Title: plk1 Serine/threonine-protein kinase PLK, Danio rerio

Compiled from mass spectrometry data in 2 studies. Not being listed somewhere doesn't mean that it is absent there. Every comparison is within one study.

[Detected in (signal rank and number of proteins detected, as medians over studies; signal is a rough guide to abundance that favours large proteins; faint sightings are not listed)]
  embryo: #710 of 3800 (1 study)
  PAC2 cells: #3600 of 6400 (1 study)

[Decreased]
  zebrafish PAC2 embryonic cell line cultured cells; day 28 (late stationary phase) vs day 4 (early exponential phase): 2.8× (n=3)